# pfas (Phosphoribosylformylglycinamidine synthase), Danio rerio [Q5TZ72]

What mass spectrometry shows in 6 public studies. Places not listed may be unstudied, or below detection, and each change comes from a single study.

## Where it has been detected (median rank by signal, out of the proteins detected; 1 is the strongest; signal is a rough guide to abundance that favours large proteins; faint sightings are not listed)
- larval trunk	#710 of 5700 (1 study)
- embryo	#500 of 2700 (2 studies, 240 to 760)
- sperm	#980 of 4700 (1 study)
- liver	#1100 of 5200 (1 study)
- PAC2 cells	#1400 of 6400 (1 study)